## Polar small molecules in cerebrospinal fluid of people with post-infectious ME/CFS compared with healthy volunteers (positive-ion LC-MS)

Cerebrospinal fluid from adults with myalgic encephalomyelitis/chronic fatigue syndrome that began after an infection was compared with fluid from matched healthy volunteers. Both groups include women and men. Patients were recruited under strict criteria meant to exclude other explanations for their symptoms. Small molecules were measured on a commercial untargeted reversed-phase platform in positive-ion mode.

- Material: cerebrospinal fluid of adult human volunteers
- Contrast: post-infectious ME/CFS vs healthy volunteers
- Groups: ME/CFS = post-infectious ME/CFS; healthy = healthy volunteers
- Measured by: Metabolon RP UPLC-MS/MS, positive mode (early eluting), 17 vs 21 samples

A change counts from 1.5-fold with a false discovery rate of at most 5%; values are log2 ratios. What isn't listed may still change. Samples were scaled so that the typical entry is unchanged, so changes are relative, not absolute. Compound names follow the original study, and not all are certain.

Of 157 compounds tested, none was higher and 1 lower in “ME/CFS” than in “healthy”.

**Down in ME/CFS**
Metabolite	Log2 ratio	q
Dimethyl sulfone	-1.1	4e-05

Dimethyl sulfone is lower in patients. It comes mainly from the diet and from gut microbial metabolism of sulfur compounds, so it may reflect eating habits or the microbiome as much as anything in the brain.